## OSBPL5 Oxysterol-binding protein in Canis lupus

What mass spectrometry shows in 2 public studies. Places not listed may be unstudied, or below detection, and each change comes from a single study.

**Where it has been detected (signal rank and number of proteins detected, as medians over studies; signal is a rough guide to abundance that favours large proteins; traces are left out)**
endothelial colony-forming cells [no. 4500 of 7200 (1 study)]

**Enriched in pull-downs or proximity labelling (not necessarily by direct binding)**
claudin 14 pull-down vs GFP alone [anti-GFP pull-downs from MDCK-C7 cells expressing tagged human claudins or GFP]: 2.4-fold (n=4)
claudin 15 pull-down vs GFP alone [anti-GFP pull-downs from MDCK-C7 cells expressing tagged human claudins or GFP]: 4.1-fold (n=4)
claudin 18.1 pull-down vs GFP alone [anti-GFP pull-downs from MDCK-C7 cells expressing tagged human claudins or GFP]: 3.8-fold (n=4)
claudin 18.2 pull-down vs GFP alone [anti-GFP pull-downs from MDCK-C7 cells expressing tagged human claudins or GFP]: 3.6-fold (n=4); this study has 2 more such comparisons